ADAR1 p150 interaction partners in human Flp-In T-REx 293 cells without interferon (rows 1–220 of 440)

ADAR1 edits adenosine to inosine in double-stranded RNA. The longer p150 isoform carries an extra Z-DNA/Z-RNA-binding domain, is normally induced by interferon, and is found largely in the cytoplasm. Here, Strep II-tagged wild-type p150 was expressed in human Flp-In T-REx 293 cells without interferon and pulled down, and the co-purifying proteins were compared with those from a Strep-tagged GFP control.

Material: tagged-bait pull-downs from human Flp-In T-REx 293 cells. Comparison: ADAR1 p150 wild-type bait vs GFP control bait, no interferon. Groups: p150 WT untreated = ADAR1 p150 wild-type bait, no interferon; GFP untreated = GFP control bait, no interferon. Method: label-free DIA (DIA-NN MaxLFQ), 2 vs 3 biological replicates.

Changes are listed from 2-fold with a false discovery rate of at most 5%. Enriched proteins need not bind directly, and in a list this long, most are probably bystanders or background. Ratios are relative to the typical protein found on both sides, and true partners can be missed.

Of 1967 proteins tested, 440 were enriched.

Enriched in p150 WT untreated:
Gene	Protein id	Protein	Fold	Same direction in
PWP1	Q13610	Periodic tryptophan protein 1 homolog	180-fold	2/2
EBNA1BP2	Q99848	Probable rRNA-processing protein EBP2	170-fold	2/2
RPL6	Q02878	Large ribosomal subunit protein eL6	140-fold	2/2
RPL7A	P62424	Large ribosomal subunit protein eL8	130-fold	2/2
DHX30	Q7L2E3	ATP-dependent RNA helicase DHX30	120-fold	2/2
RPL13A	P40429	Large ribosomal subunit protein uL13	120-fold	2/2
RPL18	Q07020	Large ribosomal subunit protein eL18	120-fold	2/2
RPL29	P47914	Large ribosomal subunit protein eL29	120-fold	2/2
RPL14	P50914	Large ribosomal subunit protein eL14	120-fold	2/2
RPL3	P39023	Large ribosomal subunit protein uL3	110-fold	2/2
RPL15	P61313	Large ribosomal subunit protein eL15	110-fold	2/2
RPL7	P18124	Large ribosomal subunit protein uL30	110-fold	2/2
RPL8	P62917	Large ribosomal subunit protein uL2	110-fold	2/2
RPL18A	Q02543	Large ribosomal subunit protein eL20	110-fold	2/2
RPL4	P36578	Large ribosomal subunit protein uL4	100-fold	2/2
RPLP0	P05388	Large ribosomal subunit protein uL10	98-fold	2/2
RPL21	P46778	Large ribosomal subunit protein eL21	95-fold	2/2
RPL10A	P62906	Large ribosomal subunit protein uL1	88-fold	2/2
BRIX1	Q8TDN6	Ribosome biogenesis protein BRX1 homolog	84-fold	2/2
RPLP2	P05387	Large ribosomal subunit protein P2	82-fold	2/2
RPL36	Q9Y3U8	Large ribosomal subunit protein eL36	81-fold	2/2
FMR1	Q06787	Fragile X messenger ribonucleoprotein 1	81-fold	2/2
GTPBP4	Q9BZE4	GTP-binding protein 4	78-fold	2/2
FXR1	P51114	RNA-binding protein FXR1	77-fold	2/2
DDX21	Q9NR30	Nucleolar RNA helicase 2	72-fold	2/2
STAU1	O95793	Double-stranded RNA-binding protein Staufen homolog 1	70-fold	2/2
ILF3	Q12906	Interleukin enhancer-binding factor 3	67-fold	2/2
RPL5	P46777	Large ribosomal subunit protein uL18	67-fold	2/2
RPL32	P62910	Large ribosomal subunit protein eL32	66-fold	2/2
EXOSC2	Q13868	Exosome complex component RRP4	65-fold	2/2
RPL22L1	Q6P5R6	Ribosomal protein eL22-like	63-fold	2/2
HNRNPM	P52272	Heterogeneous nuclear ribonucleoprotein M	63-fold	2/2
NOP2	P46087	28S rRNA (cytosine(4447)-C(5))-methyltransferase	58-fold	2/2
SRSF6	Q13247	Serine/arginine-rich splicing factor 6	57-fold	2/2
RPS8	P62241	Small ribosomal subunit protein eS8	54-fold	2/2
RPL28	P46779	Large ribosomal subunit protein eL28	51-fold	2/2
RPL34	P49207	Large ribosomal subunit protein eL34	45-fold	2/2
ILF2	Q12905	Interleukin enhancer-binding factor 2	45-fold	2/2
FXR2	P51116	RNA-binding protein FXR2	45-fold	2/2
RPL35A	P18077	Large ribosomal subunit protein eL33	45-fold	2/2
RPL12	P30050	Large ribosomal subunit protein uL11	44-fold	2/2
MYBBP1A	Q9BQG0	Myb-binding protein 1A	41-fold	2/2
IGF2BP1	Q9NZI8	Insulin-like growth factor 2 mRNA-binding protein 1	39-fold	2/2
SRSF2	Q01130	Serine/arginine-rich splicing factor 2	39-fold	2/2
MATR3	P43243	Matrin-3	39-fold	2/2
SRPK1	Q96SB4	SRSF protein kinase 1	39-fold	2/2
RACGAP1	Q9H0H5	Rac GTPase-activating protein 1	38-fold	2/2
HNRNPR	O43390	Heterogeneous nuclear ribonucleoprotein R	36-fold	2/2
DHX9	Q08211	ATP-dependent RNA helicase A	35-fold	2/2
NCL	P19338	Nucleolin	35-fold	2/2
IGF2BP3	O00425	Insulin-like growth factor 2 mRNA-binding protein 3	35-fold	2/2
RPS6	P62753	Small ribosomal subunit protein eS6	34-fold	2/2
RRP1B	Q14684	Ribosomal RNA processing protein 1 homolog B	34-fold	2/2
SRSF10	O75494	Serine/arginine-rich splicing factor 10	34-fold	2/2
SRSF1	Q07955	Serine/arginine-rich splicing factor 1	34-fold	2/2
SRSF3	P84103	Serine/arginine-rich splicing factor 3	32-fold	2/2
MRTO4	Q9UKD2	mRNA turnover protein 4 homolog	29-fold	2/2
EXOSC8	Q96B26	Exosome complex component RRP43	28-fold	2/2
RPL13	P26373	Large ribosomal subunit protein eL13	27-fold	2/2
RPL27	P61353	Large ribosomal subunit protein eL27	27-fold	2/2
RSL1D1	O76021	Ribosomal L1 domain-containing protein 1	26-fold	2/2
NSA2	O95478	Ribosome biogenesis protein NSA2 homolog	26-fold	2/2
PELP1	Q8IZL8	Proline-, glutamic acid- and leucine-rich protein 1	25-fold	2/2
SRSF7	Q16629	Serine/arginine-rich splicing factor 7	25-fold	2/2
RBM10	P98175	RNA-binding protein 10	24-fold	2/2
HNRNPC	P07910	Heterogeneous nuclear ribonucleoproteins C1/C2	24-fold	2/2
RRP1	P56182	Ribosomal RNA processing protein 1 homolog A	23-fold	2/2
NUSAP1	Q9BXS6	Nucleolar and spindle-associated protein 1	23-fold	2/2
GTPBP1	O00178	GTP-binding protein 1	23-fold	2/2
SRSF9	Q13242	Serine/arginine-rich splicing factor 9	23-fold	2/2
DDX18	Q9NVP1	ATP-dependent RNA helicase DDX18	22-fold	2/2
SRRM1	Q8IYB3	Serine/arginine repetitive matrix protein 1	22-fold	2/2
DDX54	Q8TDD1	ATP-dependent RNA helicase DDX54	22-fold	2/2
RRP12	Q5JTH9	RRP12-like protein	22-fold	2/2
ZFP91	Q96JP5	E3 ubiquitin-protein ligase ZFP91	21-fold	2/2
RPL27A	P46776	Large ribosomal subunit protein uL15	21-fold	2/2
HNRNPUL1	Q9BUJ2	Heterogeneous nuclear ribonucleoprotein U-like protein 1	20-fold	2/2
PGAM5	Q96HS1	Serine/threonine-protein phosphatase PGAM5, mitochondrial	20-fold	2/2
RPS3A	P61247	Small ribosomal subunit protein eS1	20-fold	2/2
EXOSC9	Q06265	Exosome complex component RRP45	20-fold	2/2
LARP1B/LARP1	Q659C4	La-related protein 1B	20-fold	2/2
NOP58	Q9Y2X3	Nucleolar protein 58	19-fold	2/2
DNAJC11	Q9NVH1	DnaJ homolog subfamily C member 11	18-fold	2/2
EXOSC6	Q5RKV6	Exosome complex component MTR3	18-fold	2/2
MSI2	Q96DH6	RNA-binding protein Musashi homolog 2	17-fold	2/2
PRP4K	Q13523	Serine/threonine-protein kinase PRP4 homolog	17-fold	2/2
MTREX	P42285	Exosome RNA helicase MTR4	17-fold	2/2
RBMX/RBMXL1	P38159	RNA-binding motif protein, X chromosome	15-fold	2/2
RPS2	P15880	Small ribosomal subunit protein uS5	15-fold	2/2
SAP30BP	Q9UHR5	SAP30-binding protein	15-fold	2/2
WDR5	P61964	WD repeat-containing protein 5	14-fold	2/2
GNL3	Q9BVP2	Guanine nucleotide-binding protein-like 3	14-fold	2/2
NOP56	O00567	Nucleolar protein 56	14-fold	2/2
CPVL	Q9H3G5	Probable serine carboxypeptidase CPVL	13-fold	2/2
RPS26	P62854	Small ribosomal subunit protein eS26	13-fold	2/2
TRIM25	Q14258	E3 ubiquitin/ISG15 ligase TRIM25	13-fold	2/2
RRBP1	Q9P2E9	Ribosome-binding protein 1	12-fold	2/2
RPL7L1	Q6DKI1	Ribosomal protein uL30-like	12-fold	2/2
RPL19	P84098	Large ribosomal subunit protein eL19	12-fold	2/2
UPF1	Q92900	Regulator of nonsense transcripts 1	12-fold	2/2
PABPC4	Q13310	Polyadenylate-binding protein 4	12-fold	2/2
PURA	Q00577	Transcriptional activator protein Pur-alpha	12-fold	2/2
PABPC1	P11940	Polyadenylate-binding protein 1	11-fold	2/2
TRA2B	P62995	Transformer-2 protein homolog beta	11-fold	2/2
GRSF1	Q12849	G-rich sequence factor 1	11-fold	2/2
MRPS22	P82650	Small ribosomal subunit protein mS22	11-fold	2/2
SART1	O43290	U4/U6.U5 tri-snRNP-associated protein 1	11-fold	2/2
THOC2	Q8NI27	THO complex subunit 2	10-fold	2/2
DHX15	O43143	ATP-dependent RNA helicase DHX15	10-fold	2/2
FBL	P22087	rRNA 2'-O-methyltransferase fibrillarin	10-fold	2/2
SMC1A	Q14683	Structural maintenance of chromosomes protein 1A	10-fold	2/2
DDX52	Q9Y2R4	Probable ATP-dependent RNA helicase DDX52	10-fold	2/2
CCDC137	Q6PK04	Coiled-coil domain-containing protein 137	10-fold	2/2
HNRNPF	P52597	Heterogeneous nuclear ribonucleoprotein F	10-fold	2/2
RRP7A	Q9Y3A4	Ribosomal RNA-processing protein 7 homolog A	10-fold	2/2
DDX24	Q9GZR7	ATP-dependent RNA helicase DDX24	10-fold	2/2
DNAJC13	O75165	DnaJ homolog subfamily C member 13	10-fold	2/2
LUC7L/LUC7L2	Q9NQ29	Putative RNA-binding protein Luc7-like 1	10-fold	2/2
RPS13	P62277	Small ribosomal subunit protein uS15	10-fold	2/2
SYNCRIP	O60506	Heterogeneous nuclear ribonucleoprotein Q	9.9-fold	2/2
RPL30	P62888	Large ribosomal subunit protein eL30	9.5-fold	2/2
EXOSC1	Q9Y3B2	Exosome complex component CSL4	9.4-fold	2/2

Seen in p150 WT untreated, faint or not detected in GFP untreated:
Gene	Accession	Description	Replicates detected
ADAR	P55265	Double-stranded RNA-specific adenosine deaminase	2/2
MRPL11	Q9Y3B7	Large ribosomal subunit protein uL11m	2/2
DDX50	Q9BQ39	ATP-dependent RNA helicase DDX50	2/2
HJURP	Q8NCD3	Holliday junction recognition protein	2/2
SRSF5	Q13243	Serine/arginine-rich splicing factor 5	2/2
NIP7	Q9Y221	60S ribosome subunit biogenesis protein NIP7 homolog	2/2
RBM34	P42696	RNA-binding protein 34	2/2
RIOX1	Q9H6W3	Ribosomal oxygenase 1	2/2
MYEF2	Q9P2K5	Myelin expression factor 2	2/2
NVL	O15381	Nuclear valosin-containing protein-like	2/2
NOL6	Q9H6R4	Nucleolar protein 6	2/2
HERC5	Q9UII4	E3 ISG15--protein ligase HERC5	2/2
RRS1	Q15050	Ribosome biogenesis regulatory protein homolog	2/2
PDCD11	Q14690	Protein RRP5 homolog	2/2
WDR36	Q8NI36	WD repeat-containing protein 36	2/2
MRPS16	Q9Y3D3	Small ribosomal subunit protein bS16m	2/2
ACIN1	Q9UKV3	Apoptotic chromatin condensation inducer in the nucleus	2/2
SUPT16H	Q9Y5B9	FACT complex subunit SPT16	2/2
ZC3H18	Q86VM9	Zinc finger CCCH domain-containing protein 18	2/2
RRP8	O43159	Ribosomal RNA-processing protein 8	2/2
REXO4	Q9GZR2	RNA exonuclease 4	2/2
MOV10	Q9HCE1	Helicase MOV-10	2/2
PRKRA	O75569	Interferon-inducible double-stranded RNA-dependent protein kinase activator A	2/2
EXOSC7	Q15024	Exosome complex component RRP42	2/2
GNL2	Q13823	Nucleolar GTP-binding protein 2	2/2
STRBP	Q96SI9	Spermatid perinuclear RNA-binding protein	2/2
RPF2	Q9H7B2	Ribosome production factor 2 homolog	2/2
CEBPZ	Q03701	CCAAT/enhancer-binding protein zeta	2/2
SRPK2	P78362	SRSF protein kinase 2	2/2
RBM15	Q96T37	RNA-binding protein 15	2/2
MKI67	P46013	Proliferation marker protein Ki-67	2/2
KIF23	Q02241	Kinesin-like protein KIF23	2/2
EXOSC5	Q9NQT4	Exosome complex component RRP46	2/2
PPAN	Q9NQ55	Suppressor of SWI4 1 homolog	2/2
UTP18	Q9Y5J1	U3 small nucleolar RNA-associated protein 18 homolog	2/2
USP36	Q9P275	Ubiquitin carboxyl-terminal hydrolase 36	2/2
EXOSC3	Q9NQT5	Exosome complex component RRP40	2/2
NOM1	Q5C9Z4	Nucleolar MIF4G domain-containing protein 1	2/2
CENPV	Q7Z7K6	Centromere protein V	2/2
PWP2	Q15269	Periodic tryptophan protein 2 homolog	2/2
LLPH	Q9BRT6	Protein LLP homolog	2/2
PUM3	Q15397	Pumilio homolog 3	2/2
DDX51	Q8N8A6	ATP-dependent RNA helicase DDX51	2/2
AFG2A	Q8NB90	ATPase family gene 2 protein homolog A	2/2
DDX31	Q9H8H2	ATP-dependent DNA helicase DDX31	2/2
ZCCHC8	Q6NZY4	Zinc finger CCHC domain-containing protein 8	2/2
TRA2A	Q13595	Transformer-2 protein homolog alpha	2/2
SUGP2	Q8IX01	SURP and G-patch domain-containing protein 2	2/2
MEAF6	Q9HAF1	Chromatin modification-related protein MEAF6	2/2
TRIM26	Q12899	Tripartite motif-containing protein 26	2/2
NUFIP1	Q9UHK0	FMR1-interacting protein NUFIP1	2/2
KRI1	Q8N9T8	Protein KRI1 homolog	2/2
URB1	O60287	Nucleolar pre-ribosomal-associated protein 1	2/2
GPATCH4	Q5T3I0	G patch domain-containing protein 4	2/2
STAU2	Q9NUL3	Double-stranded RNA-binding protein Staufen homolog 2	2/2
BUD13	Q9BRD0	BUD13 homolog	2/2
TRMT1L	Q7Z2T5	tRNA (guanine(27)-N(2))-dimethyltransferase	2/2
RBMX2	Q9Y388	RNA-binding motif protein, X-linked 2	2/2
RFC1	P35251	Replication factor C subunit 1	2/2
WDR3	Q9UNX4	WD repeat-containing protein 3	2/2
MAP7D1	Q3KQU3	MAP7 domain-containing protein 1	2/2
POLRMT	O00411	DNA-directed RNA polymerase, mitochondrial	2/2
ZNF326	Q5BKZ1	DBIRD complex subunit ZNF326	2/2
UTP15	Q8TED0	U3 small nucleolar RNA-associated protein 15 homolog	2/2
KLHL15	Q96M94	Kelch-like protein 15	2/2
NOC2L	Q9Y3T9	Nucleolar complex protein 2 homolog	2/2
ARID2	Q68CP9	AT-rich interactive domain-containing protein 2	2/2
DHX33	Q9H6R0	ATP-dependent RNA helicase DHX33	2/2
TBL3	Q12788	Transducin beta-like protein 3	2/2
MRM3	Q9HC36	rRNA methyltransferase 3, mitochondrial	2/2
URB2	Q14146	Unhealthy ribosome biogenesis protein 2 homolog	2/2
NOL7	Q9UMY1	U3 small nucleolar RNA-associated protein NOL7	2/2
WTAP	Q15007	Pre-mRNA-splicing regulator WTAP	2/2
ASCC3	Q8N3C0	Activating signal cointegrator 1 complex subunit 3	2/2
ELAVL2	Q12926	ELAV-like protein 2	2/2
MPHOSPH6	Q99547	M-phase phosphoprotein 6	2/2
NGDN	Q8NEJ9	Neuroguidin	2/2
MRPS28	Q9Y2Q9	Small ribosomal subunit protein bS1m	2/2
MEPCE	Q7L2J0	7SK snRNA methylphosphate capping enzyme	2/2
ZCCHC4	Q9H5U6	rRNA N(6)-adenosine-methyltransferase ZCCHC4	2/2
RRP9	O43818	U3 small nucleolar RNA-interacting protein 2	2/2
YTHDC2	Q9H6S0	3'-5' RNA helicase YTHDC2	2/2
ZNF512B	Q96KM6	Zinc finger protein 512B	2/2
TRIM56	Q9BRZ2	E3 ubiquitin-protein ligase TRIM56	2/2
ZCCHC3	Q9NUD5	Zinc finger CCHC domain-containing protein 3	2/2
ASCC2	Q9H1I8	Activating signal cointegrator 1 complex subunit 2	2/2
NOL8	Q76FK4	Nucleolar protein 8	2/2
SF3B6	Q9Y3B4	Splicing factor 3B subunit 6	2/2
NCOA5	Q9HCD5	Nuclear receptor coactivator 5	2/2
ZFR	Q96KR1	Zinc finger RNA-binding protein	2/2
HLA-B/HLA-C	P01889	HLA class I histocompatibility antigen, B alpha chain	2/2
IMP4	Q96G21	U3 small nucleolar ribonucleoprotein protein IMP4	2/2
PBRM1	Q86U86	Protein polybromo-1	2/2
EEF1E1	O43324	Eukaryotic translation elongation factor 1 epsilon-1	2/2
DHX36	Q9H2U1	ATP-dependent DNA/RNA helicase DHX36	2/2
BAG1	Q99933	BAG family molecular chaperone regulator 1	2/2
TOMM40	O96008	Mitochondrial import receptor subunit TOM40 homolog	2/2
MRPS17	Q9Y2R5	Small ribosomal subunit protein uS17m	2/2

Large-subunit ribosomal proteins and nucleolar factors such as PWP1 and EBNA1BP2 lead the list. Several RNA-binding proteins are also enriched, including the double-stranded RNA-binding ILF3 and STAU1, and the helicase DHX30. Because pull-downs of RNA-binding baits also capture proteins held together by shared RNA, not every partner need touch ADAR1 directly.